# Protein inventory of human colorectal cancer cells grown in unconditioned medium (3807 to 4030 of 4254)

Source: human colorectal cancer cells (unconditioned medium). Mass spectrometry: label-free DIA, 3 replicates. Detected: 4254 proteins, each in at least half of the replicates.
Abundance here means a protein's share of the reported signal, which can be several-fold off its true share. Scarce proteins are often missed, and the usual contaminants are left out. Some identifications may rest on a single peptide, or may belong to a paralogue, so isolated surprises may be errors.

Erbin (ERBIN): 4.7 ppm; DNA replication complex GINS protein PSF1 (GINS1): 4.6 ppm; Acetoacetyl-CoA synthetase (AACS): 4.6 ppm; Misshapen-like kinase 1 (MINK1): 4.6 ppm; 5-taurinomethyluridine-[tRNA] synthase subunit GTPB3, mitochondrial (GTPBP3): 4.6 ppm; Fumarylacetoacetase (FAH): 4.6 ppm; INO80 complex subunit C (INO80C): 4.6 ppm; TSC complex subunit 2 (TSC2): 4.6 ppm; Male-specific lethal 1 homolog (MSL1): 4.6 ppm; 18S rRNA (guanine-N(7))-methyltransferase (BUD23): 4.6 ppm; Integrator complex subunit 3 (INTS3): 4.6 ppm; Proline and serine-rich protein 2 (PROSER2): 4.6 ppm; E3 ubiquitin-protein ligase RNF220 (RNF220): 4.6 ppm; Forkhead box protein J3 (FOXJ3): 4.6 ppm; Mitochondrial thiamine pyrophosphate carrier (SLC25A19): 4.5 ppm; m-AAA protease-interacting protein 1, mitochondrial (MAIP1): 4.5 ppm; NADH-cytochrome b5 reductase 2 (CYB5R2): 4.5 ppm; Disks large-associated protein 4 (DLGAP4): 4.5 ppm; Ran-binding protein 10 (RANBP10): 4.5 ppm; NCK-interacting protein with SH3 domain (NCKIPSD): 4.5 ppm; Pantothenate kinase 2, mitochondrial (PANK2): 4.5 ppm; Migration and invasion enhancer 1 (MIEN1): 4.5 ppm; Protein UXT (UXT): 4.5 ppm.
Protein phosphatase 1 regulatory subunit 12C (PPP1R12C): 4.5 ppm; MICOS complex subunit MIC27 (APOOL): 4.5 ppm; Nesprin-2 (SYNE2): 4.5 ppm; AN1-type zinc finger protein 5 (ZFAND5): 4.5 ppm; Cell division cycle protein 27 homolog (CDC27): 4.4 ppm; Sarcoplasmic/endoplasmic reticulum calcium ATPase 3 (ATP2A3): 4.4 ppm; Pleckstrin homology-like domain family A member 1 (PHLDA1): 4.4 ppm; [histone H3]-trimethyl-L-lysine(9) demethylase (JMJD2B): 4.4 ppm; MAP kinase-activated protein kinase 2 (MAPKAPK2): 4.4 ppm; EH domain-binding protein 1 (EHBP1): 4.4 ppm; YY1-associated factor 2 (YAF2): 4.4 ppm; NADH-ubiquinone oxidoreductase chain 3 (MT-ND3): 4.4 ppm; BAG family molecular chaperone regulator 4 (BAG4): 4.3 ppm; Tetraspanin-14 (TSPAN14): 4.3 ppm; DNA-directed RNA polymerase III subunit RPC3 (POLR3C): 4.3 ppm; mRNA (2'-O-methyladenosine-N(6)-)-methyltransferase (PCIF1): 4.3 ppm; Microtubule-associated tumor suppressor 1 (MTUS1): 4.3 ppm; Serine/threonine-protein phosphatase 2A 65 kDa regulatory subunit A beta isoform (PPP2R1B): 4.3 ppm; Mediator of RNA polymerase II transcription subunit 12 (MED12): 4.3 ppm; PHD finger protein 10 (PHF10): 4.2 ppm; Transcription initiation factor TFIID subunit 7 (TAF7): 4.2 ppm; Sodium bicarbonate cotransporter 3 (SLC4A7): 4.2 ppm; D-beta-hydroxybutyrate dehydrogenase, mitochondrial (BDH1): 4.2 ppm.
Transcriptional adapter 1 (TADA1): 4.2 ppm; Chromodomain-helicase-DNA-binding protein 1 (CHD1): 4.2 ppm; MAPK regulated corepressor interacting protein 2 (MCRIP2): 4.2 ppm; START domain-containing protein 10 (STARD10): 4.2 ppm; Peptide deformylase, mitochondrial (PDF): 4.2 ppm; ATP-dependent RNA helicase DHX33 (DHX33): 4.2 ppm; Serine/arginine-rich splicing factor 4 (SRSF4): 4.2 ppm; Peroxisomal 2,4-dienoyl-CoA reductase [(3E)-enoyl-CoA-producing] (DECR2): 4.2 ppm; F-box/LRR-repeat protein 18 (FBXL18): 4.2 ppm; tRNA-dihydrouridine(47) synthase [NAD(P)(+)]-like (DUS3L): 4.2 ppm; G2/mitotic-specific cyclin-B1 (CCNB1): 4.2 ppm; L-2-hydroxyglutarate dehydrogenase, mitochondrial (L2HGDH): 4.2 ppm; Transforming acidic coiled-coil-containing protein 2 (TACC2): 4.2 ppm; Ribosome assembly protein METTL17, mitochondrial (METTL17): 4.1 ppm; DNA-directed RNA polymerase III subunit RPC5 (POLR3E): 4.1 ppm; Reticulophagy regulator 3 (RETREG3): 4.1 ppm; Zinc finger protein 143 (ZNF143): 4.1 ppm; Mitogen-activated protein kinase 9 (MAPK9): 4.1 ppm; RanBP-type and C3HC4-type zinc finger-containing protein 1 (RBCK1): 4.1 ppm; TATA-binding protein-associated factor 172 (BTAF1): 4.1 ppm; Utrophin (UTRN): 4.1 ppm; Mannosyl-oligosaccharide 1,2-alpha-mannosidase IB (MAN1A2): 4.1 ppm; F-box only protein 3 (FBXO3): 4.1 ppm.
Beta-mannosidase (MANBA): 4.1 ppm; Rab5 GDP/GTP exchange factor (RABGEF1): 4.1 ppm; Gamma-tubulin complex component 2 (TUBGCP2): 4.1 ppm; Anaphase-promoting complex subunit 5 (ANAPC5): 4.1 ppm; AT-rich interactive domain-containing protein 2 (ARID2): 4.1 ppm; Methyl-CpG-binding domain protein 3 (MBD3): 4.1 ppm; Maestro heat-like repeat-containing protein family member 1 (MROH1): 4 ppm; Inositol polyphosphate 1-phosphatase (INPP1): 4 ppm; Cyclic AMP-dependent transcription factor ATF-1 (ATF1): 4 ppm; Serine/threonine-protein phosphatase 4 regulatory subunit 1 (PPP4R1): 4 ppm; Uncharacterized protein KIAA1671 (KIAA1671): 4 ppm; Phosphatidylinositol transfer protein alpha isoform (PITPNA): 4 ppm; Protein misato homolog 1 (MSTO1): 4 ppm; Transcription factor Sp3 (SP3): 4 ppm; Telomerase Cajal body protein 1 (WRAP53): 4 ppm; Syntaxin-8 (STX8): 3.9 ppm; Metalloreductase STEAP3 (STEAP3): 3.9 ppm; Tumor necrosis factor receptor superfamily member 18 (TNFRSF18): 3.9 ppm; Cell division cycle protein 23 homolog (CDC23): 3.9 ppm; E3 ubiquitin-protein ligase RNF31 (RNF31): 3.9 ppm; Protein FAM83H (FAM83H): 3.9 ppm; Activator of basal transcription 1 (ABT1): 3.9 ppm; HIRA-interacting protein 3 (HIRIP3): 3.9 ppm.
Mothers against decapentaplegic homolog 5 (SMAD5): 3.9 ppm; ER membrane protein complex subunit 4 (EMC4): 3.8 ppm; ATPase family AAA domain-containing protein 3B (ATAD3B): 3.8 ppm; Protein FAM234B (FAM234B): 3.8 ppm; Phosphatidylinositol 3-kinase regulatory subunit beta (PIK3R2): 3.8 ppm; TLE family member 5 (TLE5): 3.8 ppm; Lysophosphatidic acid receptor 1 (LPAR1): 3.8 ppm; Splicing factor Cactin (CACTIN): 3.7 ppm; Protein argonaute-4 (AGO4): 3.7 ppm; DCN1-like protein 3 (DCUN1D3): 3.7 ppm; Receptor-type tyrosine-protein phosphatase alpha (PTPRA): 3.7 ppm; Anaphase-promoting complex subunit 15 (ANAPC15): 3.7 ppm; cDNA FLJ76690, highly similar to Homo sapiens neuronal protein isoform a mRNA (A8KA33): 3.7 ppm; Bromodomain adjacent to zinc finger domain protein 1A (BAZ1A): 3.7 ppm; Serine/threonine-protein kinase Chk2 (CHEK2): 3.7 ppm; Ceramide transfer protein (CERT1): 3.7 ppm; Sorting nexin-18 (SNX18): 3.7 ppm; Dynactin subunit 5 (DCTN5): 3.7 ppm; BTB/POZ domain-containing protein 2 (BTBD2): 3.6 ppm; MORC family CW-type zinc finger protein 3 (MORC3): 3.6 ppm; Melanoma-associated antigen D1 (MAGED1): 3.6 ppm; Pleckstrin homology domain-containing family G member 3 (PLEKHG3): 3.6 ppm; Cyclin-dependent kinase inhibitor 1B (CDKN1B): 3.6 ppm.
Bifunctional coenzyme A synthase (COASY): 3.6 ppm; ATPase MORC2 (MORC2): 3.6 ppm; Solute carrier family 12 member 6 (SLC12A6): 3.6 ppm; ATP-dependent RNA helicase DDX19B (DDX19B): 3.6 ppm; Sorting nexin-4 (SNX4): 3.6 ppm; Selenocysteine-specific elongation factor (EEFSEC): 3.6 ppm; RCC1-like G exchanging factor-like protein (RCC1L): 3.6 ppm; Transmembrane protein 51 (TMEM51): 3.6 ppm; Vacuolar protein sorting-associated protein 18 homolog (VPS18): 3.6 ppm; [Pyruvate dehydrogenase (acetyl-transferring)] kinase isozyme 1, mitochondrial (PDK1): 3.6 ppm; Charged multivesicular body protein 1b (CHMP1B): 3.6 ppm; Damage-control phosphatase ARMT1 (ARMT1): 3.5 ppm; Parathymosin (PTMS): 3.5 ppm; Renin receptor (ATP6AP2): 3.5 ppm; Receptor-type tyrosine-protein phosphatase gamma (PTPRG): 3.5 ppm; Sharpin (SHARPIN): 3.5 ppm; Lysophospholipid acyltransferase LPCAT4 (LPCAT4): 3.5 ppm; Nonsense-mediated mRNA decay factor SMG8 (SMG8): 3.5 ppm; cDNA FLJ38868 fis, clone MESAN2013211, highly similar to Protein FAM98A (B3KTW4): 3.5 ppm; Reticulophagy regulator 2 (RETREG2): 3.5 ppm; Rho GTPase-activating protein 8 (ARHGAP8): 3.5 ppm; LIM domain-containing protein 2 (LIMD2): 3.5 ppm; Transcription factor 12 (TCF12): 3.5 ppm.
Anoctamin-6 (ANO6): 3.5 ppm; GPN-loop GTPase 2 (GPN2): 3.5 ppm; 5'-3' exoribonuclease 1 (XRN1): 3.4 ppm; Vesicle transport through interaction with t-SNAREs homolog 1A (VTI1A): 3.4 ppm; Vacuolar protein sorting-associated protein 16 homolog (VPS16): 3.4 ppm; Liprin-alpha-1 (PPFIA1): 3.4 ppm; ADP-ribosylation factor-related protein 1 (ARFRP1): 3.4 ppm; Integral membrane protein GPR180 (GPR180): 3.3 ppm; UPF0711 protein C18orf21 (C18orf21): 3.3 ppm; Solute carrier organic anion transporter family member 4A1 (SLCO4A1): 3.3 ppm; Protein PRRC2B (PRRC2B): 3.3 ppm; Transmembrane prolyl 4-hydroxylase (P4HTM): 3.3 ppm; Retinal rod rhodopsin-sensitive cGMP 3',5'-cyclic phosphodiesterase subunit delta (PDE6D): 3.3 ppm; Ephrin type-B receptor 2 (EPHB2): 3.3 ppm; Diphosphoinositol polyphosphate phosphohydrolase 1 (NUDT3): 3.3 ppm; Serine/threonine-protein phosphatase 6 regulatory ankyrin repeat subunit A (ANKRD28): 3.2 ppm; Cingulin (CGN): 3.2 ppm; Sorting nexin-17 (SNX17): 3.2 ppm; Pleckstrin homology domain-containing family A member 1 (PLEKHA1): 3.2 ppm; Beta-2-syntrophin (SNTB2): 3.2 ppm; AT-rich interactive domain-containing protein 1B (ARID1B): 3.2 ppm; Splicing regulator ARVCF (ARVCF): 3.2 ppm; Phosphatidylinositide phosphatase SAC2 (INPP5F): 3.2 ppm.
Guanine nucleotide-binding protein-like 3-like protein (GNL3L): 3.2 ppm; Kinesin-like protein KIF11 (KIF11): 3.2 ppm; E3 ubiquitin-protein ligase TRIM38 (TRIM38): 3.1 ppm; Tumor necrosis factor ligand superfamily member 9 (TNFSF9): 3.1 ppm; DDB1- and CUL4-associated factor 11 (DCAF11): 3.1 ppm; GrpE protein homolog 2, mitochondrial (GRPEL2): 3.1 ppm; Serine/threonine-protein kinase RIO3 (RIOK3): 3.1 ppm; Type II inositol 1,4,5-trisphosphate 5-phosphatase (INPP5B): 3.1 ppm; Retrotransposon-derived protein PEG10 (PEG10): 3.1 ppm; DDB1- and CUL4-associated factor 16 (DCAF16): 3.1 ppm; Geranylgeranyl transferase type-1 subunit beta (PGGT1B): 3 ppm; Homeobox protein Hox-B9 (HOXB9): 3 ppm; Protein CIP2A (CIP2A): 3 ppm; 3-ketodihydrosphingosine reductase (KDSR): 3 ppm; Nuclear transcription factor Y subunit alpha (NFYA): 3 ppm; Glutamine and serine-rich protein 1 (QSER1): 3 ppm; Kinesin-like protein KIF1C (KIF1C): 3 ppm; Splicing factor YJU2 (YJU2): 3 ppm; B-cell CLL/lymphoma 7 protein family member C (BCL7C): 2.9 ppm; Probable RNA-binding protein 19 (RBM19): 2.9 ppm; tRNA-dihydrouridine(20) synthase [NAD(P)+]-like (DUS2): 2.9 ppm; Beta/gamma crystallin domain-containing protein 1 (CRYBG1): 2.9 ppm; Nuclear valosin-containing protein-like (NVL): 2.9 ppm.
TATA box-binding protein-like 1 (TBPL1): 2.9 ppm; R3H domain-containing protein 1 (R3HDM1): 2.9 ppm; Homocysteine-responsive endoplasmic reticulum-resident ubiquitin-like domain member 1 protein (HERPUD1): 2.9 ppm; Ras-related protein Rab-31 (RAB31): 2.9 ppm; Trafficking protein particle complex subunit 9 (TRAPPC9): 2.9 ppm; Tuftelin-interacting protein 11 (TFIP11): 2.8 ppm; Glutamate-rich protein 5 (ERICH5): 2.8 ppm; Neuralized-like protein 4 (NEURL4): 2.8 ppm; Peroxisomal membrane protein PEX13 (PEX13): 2.8 ppm; Rho GTPase-activating protein 17 (ARHGAP17): 2.8 ppm; TSC22 domain family protein 4 (TSC22D4): 2.8 ppm; CCR4-NOT transcription complex subunit 3 (CNOT3): 2.8 ppm; Tight junction-associated protein 1 (TJAP1): 2.8 ppm; Cytoskeleton-associated protein 2 (CKAP2): 2.8 ppm; Holliday junction recognition protein (HJURP): 2.8 ppm; Zinc finger protein 740 (ZNF740): 2.8 ppm; Adenomatous polyposis coli protein (APC): 2.8 ppm; TRPM8 channel-associated factor 1 (TCAF1): 2.8 ppm; Krueppel-like factor 16 (KLF16): 2.8 ppm; TRAF2 and NCK-interacting protein kinase (TNIK): 2.8 ppm; Protein FAM117B (FAM117B): 2.8 ppm; Cyclic AMP-dependent transcription factor ATF-7 (ATF7): 2.7 ppm; Breakpoint cluster region protein (BCR): 2.7 ppm.
Pyrroline-5-carboxylate reductase 3 (PYCR3): 2.7 ppm; Cyclin-D1-binding protein 1 (CCNDBP1): 2.7 ppm; Putative GTP-binding protein 6 (GTPBP6): 2.7 ppm; Histone-lysine N-methyltransferase 2A (KMT2A): 2.7 ppm; Vesicle transport protein USE1 (USE1): 2.7 ppm; Zinc finger CCCH domain-containing protein 7B (ZC3H7B): 2.7 ppm; Shiftless antiviral inhibitor of ribosomal frameshifting protein (SHFL): 2.7 ppm; Alpha-N-acetylglucosaminidase (NAGLU): 2.6 ppm; Serine incorporator 1 (SERINC1): 2.6 ppm; Exonuclease 3'-5' domain-containing protein 2 (EXD2): 2.6 ppm; Scaffold attachment factor B1 (SAFB): 2.6 ppm; Plakophilin-4 (PKP4): 2.6 ppm; Kinesin light chain 4 (KLC4): 2.6 ppm; Required for meiotic nuclear division protein 1 homolog (RMND1): 2.6 ppm; Phospholipase D2 (PLD2): 2.5 ppm; GPI ethanolamine phosphate transferase 2, catalytic subunit (PIGG): 2.5 ppm; Ankyrin repeat and LEM domain-containing protein 2 (ANKLE2): 2.5 ppm.